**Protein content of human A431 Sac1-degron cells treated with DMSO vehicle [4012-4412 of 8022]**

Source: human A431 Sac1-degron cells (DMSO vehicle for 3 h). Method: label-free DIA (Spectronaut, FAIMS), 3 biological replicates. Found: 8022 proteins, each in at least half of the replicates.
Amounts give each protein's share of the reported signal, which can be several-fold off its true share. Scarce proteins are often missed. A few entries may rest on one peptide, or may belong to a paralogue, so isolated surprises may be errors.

| Rank | Gene name | Amount (ppm) |
| --- | --- | --- |
| 4012 | ZNF638 | 20 |
| 4013 | VMP1 | 20 |
| 4014 | UQCC1 | 20 |
| 4015 | YEATS2 | 20 |
| 4016 | CLYBL | 20 |
| 4017 | TRAPPC4 | 20 |
| 4018 | GLB1 | 20 |
| 4019 | ATRN | 20 |
| 4020 | ATG16L1 | 20 |
| 4021 | NME7 | 20 |
| 4022 | AFF4 | 20 |
| 4023 | NAA25 | 20 |
| 4024 | UBE2D1/UBE2D4 | 20 |
| 4025 | ARFGAP1 | 20 |
| 4026 | NAA40 | 20 |
| 4027 | CHRAC1 | 20 |
| 4028 | BRAT1 | 20 |
| 4029 | IFIT2 | 20 |
| 4030 | ALDH2 | 20 |
| 4031 | PIP4K2C | 20 |
| 4032 | ITSN2 | 20 |
| 4033 | MED30 | 20 |
| 4034 | EAF1 | 20 |
| 4035 | RIN2 | 20 |
| 4036 | ARFRP1 | 20 |
| 4037 | MAP1LC3B2/MAP1LC3B | 20 |
| 4038 | WASL | 20 |
| 4039 | BMI1 | 20 |
| 4040 | WDR48 | 20 |
| 4041 | EXD2 | 19 |
| 4042 | GDI1 | 19 |
| 4043 | GPAA1 | 19 |
| 4044 | GNE | 19 |
| 4045 | ZFAND6 | 19 |
| 4046 | UFC1 | 19 |
| 4047 | SQLE | 19 |
| 4048 | APOOL | 19 |
| 4049 | FAHD2A | 19 |
| 4050 | BABAM2 | 19 |
| 4051 | TMEM63A | 19 |
| 4052 | E2F4 | 19 |
| 4053 | APP | 19 |
| 4054 | DCAF7 | 19 |
| 4055 | ABCB1 | 19 |
| 4056 | APTX | 19 |
| 4057 | SDC3 | 19 |
| 4058 | USF1 | 19 |
| 4059 | UBA3 | 19 |
| 4060 | CD40 | 19 |
| 4061 | ZFY/ZFX | 19 |
| 4062 | CENPF | 19 |
| 4063 | HECTD3 | 19 |
| 4064 | TAF5 | 19 |
| 4065 | GOSR2 | 19 |
| 4066 | BROX | 19 |
| 4067 | ACTR5 | 19 |
| 4068 | MAP3K20 | 19 |
| 4069 | SLC7A14 | 19 |
| 4070 | CYP4F11 | 19 |
| 4071 | NARS2 | 19 |
| 4072 | MIB1 | 19 |
| 4073 | TUT1 | 19 |
| 4074 | PROCR | 19 |
| 4075 | TSEN2 | 19 |
| 4076 | DDAH2 | 19 |
| 4077 | CHMP4C | 19 |
| 4078 | ARSA | 19 |
| 4079 | GID8 | 19 |
| 4080 | ACOT13 | 19 |
| 4081 | TCAF1 | 19 |
| 4082 | MT-ND1 | 19 |
| 4083 | DOHH | 19 |
| 4084 | PHC3 | 19 |
| 4085 | CXXC1 | 19 |
| 4086 | TTC7A | 19 |
| 4087 | WASH6P | 19 |
| 4088 | TYMS | 19 |
| 4089 | DBNDD1 | 19 |
| 4090 | COQ7 | 19 |
| 4091 | CORO2A | 19 |
| 4092 | AUH | 19 |
| 4093 | IL18 | 19 |
| 4094 | STK4 | 19 |
| 4095 | HBS1L | 19 |
| 4096 | USP47 | 19 |
| 4097 | MUC1 | 19 |
| 4098 | FAM32A | 19 |
| 4099 | ELP2 | 19 |
| 4100 | TMEM126A | 19 |
| 4101 | PAK6 | 19 |
| 4102 | ITPA | 19 |
| 4103 | UQCC3 | 19 |
| 4104 | CD274 | 19 |
| 4105 | CCZ1B/CCZ1 | 19 |
| 4106 | PPP4R3B | 19 |
| 4107 | ACAD11 | 19 |
| 4108 | SMARCAD1 | 19 |
| 4109 | PPOX | 19 |
| 4110 | ARK2N | 19 |
| 4111 | BRCA1 | 19 |
| 4112 | LZTFL1 | 19 |
| 4113 | NKAP | 19 |
| 4114 | MAZ | 19 |
| 4115 | SLC44A2 | 19 |
| 4116 | MCL1 | 19 |
| 4117 | QNG1 | 19 |
| 4118 | GATC | 19 |
| 4119 | LGR6 | 19 |
| 4120 | WWTR1 | 19 |
| 4121 | PAPSS1 | 19 |
| 4122 | TPRKB | 19 |
| 4123 | RNGTT | 19 |
| 4124 | FIBP | 19 |
| 4125 | MOB2 | 19 |
| 4126 | POLR3K | 19 |
| 4127 | MAP7D1 | 19 |
| 4128 | COMMD10 | 19 |
| 4129 | LRRC8A | 19 |
| 4130 | CDK4 | 19 |
| 4131 | SPAG5 | 19 |
| 4132 | BTAF1 | 19 |
| 4133 | SETD3 | 18 |
| 4134 | LSM14A | 18 |
| 4135 | RHOD | 18 |
| 4136 | USP3 | 18 |
| 4137 | SYVN1 | 18 |
| 4138 | TRIM32 | 18 |
| 4139 | AMOTL1 | 18 |
| 4140 | SULT1A1 | 18 |
| 4141 | MED27 | 18 |
| 4142 | HAGH | 18 |
| 4143 | VPS72 | 18 |
| 4144 | MIS18A | 18 |
| 4145 | NSL1 | 18 |
| 4146 | GYG1 | 18 |
| 4147 | MCM3AP | 18 |
| 4148 | YIF1A | 18 |
| 4149 | MAN1B1 | 18 |
| 4150 | MAN1A2 | 18 |
| 4151 | SLC4A7 | 18 |
| 4152 | KIF20A | 18 |
| 4153 | PAAF1 | 18 |
| 4154 | NFAT5 | 18 |
| 4155 | SWAP70 | 18 |
| 4156 | CTSL | 18 |
| 4157 | FHL3 | 18 |
| 4158 | TRIP10 | 18 |
| 4159 | ROCK2 | 18 |
| 4160 | NEFM | 18 |
| 4161 | CAAP1 | 18 |
| 4162 | USP33 | 18 |
| 4163 | GPD1L | 18 |
| 4164 | BLOC1S1 | 18 |
| 4165 | FGF2 | 18 |
| 4166 | NDUFAF5 | 18 |
| 4167 | CAPN7 | 18 |
| 4168 | FKBP14 | 18 |
| 4169 | MRPL49 | 18 |
| 4170 | CYHR1 | 18 |
| 4171 | METTL1 | 18 |
| 4172 | ENSA | 18 |
| 4173 | PCGF1 | 18 |
| 4174 | PTP4A1 | 18 |
| 4175 | TGS1 | 18 |
| 4176 | CIAO2B | 18 |
| 4177 | MCRIP2 | 18 |
| 4178 | STX17 | 18 |
| 4179 | GADD45GIP1 | 18 |
| 4180 | GTF2H1 | 18 |
| 4181 | PDLIM2 | 18 |
| 4182 | AGTRAP | 18 |
| 4183 | PKN1 | 18 |
| 4184 | USP28 | 18 |
| 4185 | POLE2 | 18 |
| 4186 | SELENOI | 18 |
| 4187 | ATRAID | 18 |
| 4188 | TMTC3 | 18 |
| 4189 | C9orf78 | 18 |
| 4190 | CUL5 | 18 |
| 4191 | BIN1 | 18 |
| 4192 | COMMD3 | 18 |
| 4193 | CPS1 | 18 |
| 4194 | GUF1 | 18 |
| 4195 | CCDC9B | 18 |
| 4196 | GLE1 | 18 |
| 4197 | TBCD | 18 |
| 4198 | MAU2 | 18 |
| 4199 | OSBPL2 | 18 |
| 4200 | TRAFD1 | 18 |
| 4201 | ZMIZ1 | 18 |
| 4202 | TIPRL | 18 |
| 4203 | UQCC2 | 17 |
| 4204 | DUS3L | 17 |
| 4205 | TEX264 | 17 |
| 4206 | CNNM3 | 17 |
| 4207 | BCL10 | 17 |
| 4208 | RRP36 | 17 |
| 4209 | GET4 | 17 |
| 4210 | MAFK | 17 |
| 4211 | ZMYM3 | 17 |
| 4212 | TOP2B | 17 |
| 4213 | MRPS24 | 17 |
| 4214 | C1orf52 | 17 |
| 4215 | CNOT10 | 17 |
| 4216 | HAUS6 | 17 |
| 4217 | GINS4 | 17 |
| 4218 | GAS6 | 17 |
| 4219 | MRTFB | 17 |
| 4220 | CIR1 | 17 |
| 4221 | CTNNAL1 | 17 |
| 4222 | DOCK9 | 17 |
| 4223 | AURKB | 17 |
| 4224 | PAWR | 17 |
| 4225 | EIPR1 | 17 |
| 4226 | FRA10AC1 | 17 |
| 4227 | RBPJ | 17 |
| 4228 | TTF2 | 17 |
| 4229 | POP7 | 17 |
| 4230 | SHTN1 | 17 |
| 4231 | MRPS18A | 17 |
| 4232 | AFF1 | 17 |
| 4233 | NCDN | 17 |
| 4234 | ZBTB11 | 17 |
| 4235 | SELENOH | 17 |
| 4236 | PPCS | 17 |
| 4237 | SLC5A6 | 17 |
| 4238 | MARK2 | 17 |
| 4239 | JPH1 | 17 |
| 4240 | SSU72 | 17 |
| 4241 | STK26 | 17 |
| 4242 | OBSL1 | 17 |
| 4243 | MECP2 | 17 |
| 4244 | RADIL | 17 |
| 4245 | MZT2B/MZT2A | 17 |
| 4246 | CEP43 | 17 |
| 4247 | ARHGAP17 | 17 |
| 4248 | CNOT7 | 17 |
| 4249 | ACBD5 | 17 |
| 4250 | SKP2 | 17 |
| 4251 | RPP38 | 17 |
| 4252 | ARHGAP12 | 17 |
| 4253 | BORCS7 | 17 |
| 4254 | PHF2 | 17 |
| 4255 | SHOC2 | 17 |
| 4256 | JMJD1C | 17 |
| 4257 | ABHD16A | 17 |
| 4258 | ARHGAP8 | 17 |
| 4259 | MFSD10 | 17 |
| 4260 | FAM111A | 17 |
| 4261 | MARVELD2 | 17 |
| 4262 | APIP | 17 |
| 4263 | ANO6 | 17 |
| 4264 | PRTN3 | 17 |
| 4265 | FNBP1L | 17 |
| 4266 | SMN1 | 17 |
| 4267 | TOPBP1 | 17 |
| 4268 | TAMM41 | 17 |
| 4269 | SPG7 | 17 |
| 4270 | SCYL2 | 17 |
| 4271 | GSN | 17 |
| 4272 | TTI1 | 17 |
| 4273 | RHOF | 17 |
| 4274 | USP42 | 17 |
| 4275 | PPIL3 | 17 |
| 4276 | ZMAT2 | 17 |
| 4277 | MGST2 | 17 |
| 4278 | DDA1 | 17 |
| 4279 | RAB5B | 17 |
| 4280 | KTI12 | 17 |
| 4281 | ARFGEF1 | 17 |
| 4282 | FTO | 17 |
| 4283 | GPALPP1 | 17 |
| 4284 | VTI1B | 17 |
| 4285 | CKS2 | 17 |
| 4286 | NXN | 17 |
| 4287 | HERC1 | 17 |
| 4288 | PPIL2 | 17 |
| 4289 | CCDC50 | 17 |
| 4290 | ZNF574 | 17 |
| 4291 | RAP1GDS1 | 17 |
| 4292 | NEO1 | 17 |
| 4293 | SHKBP1 | 17 |
| 4294 | PSMB10 | 17 |
| 4295 | PTGR1 | 17 |
| 4296 | TAF1 | 17 |
| 4297 | SIRT3 | 17 |
| 4298 | GPR39 | 17 |
| 4299 | EFEMP1 | 17 |
| 4300 | CGGBP1 | 17 |
| 4301 | KIF20B | 17 |
| 4302 | XXYLT1 | 17 |
| 4303 | AGO2 | 17 |
| 4304 | ISG20L2 | 17 |
| 4305 | BORCS6 | 17 |
| 4306 | RBM24/RBM38 | 17 |
| 4307 | RNF213 | 17 |
| 4308 | C8orf82 | 17 |
| 4309 | DCTN6 | 17 |
| 4310 | CELSR2 | 17 |
| 4311 | IL11 | 17 |
| 4312 | TRIM26 | 17 |
| 4313 | YRDC | 16 |
| 4314 | BOLA3 | 16 |
| 4315 | FADD | 16 |
| 4316 | ADISSP | 16 |
| 4317 | CCNB2 | 16 |
| 4318 | OBI1 | 16 |
| 4319 | DLG5 | 16 |
| 4320 | TRAM1 | 16 |
| 4321 | NDUFB11 | 16 |
| 4322 | TCF25 | 16 |
| 4323 | TAX1BP1 | 16 |
| 4324 | BNIP1 | 16 |
| 4325 | INPP5K | 16 |
| 4326 | ZMYM2 | 16 |
| 4327 | RRAGA | 16 |
| 4328 | CDC45 | 16 |
| 4329 | PON2 | 16 |
| 4330 | EPB41L3 | 16 |
| 4331 | CYBC1 | 16 |
| 4332 | SH2D4A | 16 |
| 4333 | ANAPC4 | 16 |
| 4334 | MED22 | 16 |
| 4335 | MGAT2 | 16 |
| 4336 | DHRS1 | 16 |
| 4337 | SEMA7A | 16 |
| 4338 | EMB | 16 |
| 4339 | ALG13 | 16 |
| 4340 | RBFA | 16 |
| 4341 | EPM2A | 16 |
| 4342 | FILIP1L | 16 |
| 4343 | IRF6 | 16 |
| 4344 | SEC24A | 16 |
| 4345 | KDSR | 16 |
| 4346 | CEP55 | 16 |
| 4347 | STX7 | 16 |
| 4348 | ZC3H7A | 16 |
| 4349 | BCKDHB | 16 |
| 4350 | OCRL | 16 |
| 4351 | LNPK | 16 |
| 4352 | RABIF | 16 |
| 4353 | SLC6A9 | 16 |
| 4354 | GTF2H4 | 16 |
| 4355 | MPP7 | 16 |
| 4356 | HAPLN1 | 16 |
| 4357 | CCDC174 | 16 |
| 4358 | TRIM24 | 16 |
| 4359 | RAI1 | 16 |
| 4360 | BRMS1 | 16 |
| 4361 | AASDHPPT | 16 |
| 4362 | APPL2 | 16 |
| 4363 | SELENOO | 16 |
| 4364 | NSUN4 | 16 |
| 4365 | ARHGAP26 | 16 |
| 4366 | MTERF4 | 16 |
| 4367 | TRIP4 | 16 |
| 4368 | NMES1 | 16 |
| 4369 | NCK1 | 16 |
| 4370 | L3MBTL2 | 16 |
| 4371 | GMPPB | 16 |
| 4372 | TMEM131 | 16 |
| 4373 | ANKIB1 | 16 |
| 4374 | SMIM10L1 | 16 |
| 4375 | MTG2 | 16 |
| 4376 | PDCD4 | 16 |
| 4377 | ERCC3 | 16 |
| 4378 | LETMD1 | 16 |
| 4379 | PSME4 | 16 |
| 4380 | ZNF462 | 16 |
| 4381 | ATP13A1 | 16 |
| 4382 | DIPK1C | 16 |
| 4383 | FRMD4A | 16 |
| 4384 | LENG8 | 16 |
| 4385 | GCA | 16 |
| 4386 | KLHL7 | 16 |
| 4387 | EMC10 | 16 |
| 4388 | URI1 | 16 |
| 4389 | ROR1 | 16 |
| 4390 | BLMH | 16 |
| 4391 | NAGLU | 16 |
| 4392 | C3orf38 | 16 |
| 4393 | MYH14 | 16 |
| 4394 | RAD1 | 16 |
| 4395 | VPS13C | 16 |
| 4396 | TRIM4 | 16 |
| 4397 | TMEM238 | 16 |
| 4398 | BSDC1 | 16 |
| 4399 | RALBP1 | 16 |
| 4400 | COG1 | 16 |
| 4401 | MAPK14 | 16 |
| 4402 | ADCY3 | 16 |
| 4403 | EYA3 | 16 |
| 4404 | LCLAT1 | 16 |
| 4405 | ARB2A | 16 |
| 4406 | DGCR8 | 16 |
| 4407 | CDC42BPB | 16 |
| 4408 | LONP2 | 16 |
| 4409 | MRPS17 | 16 |
| 4410 | COQ8B | 16 |
| 4411 | GAK | 16 |
| 4412 | PCIF1 | 16 |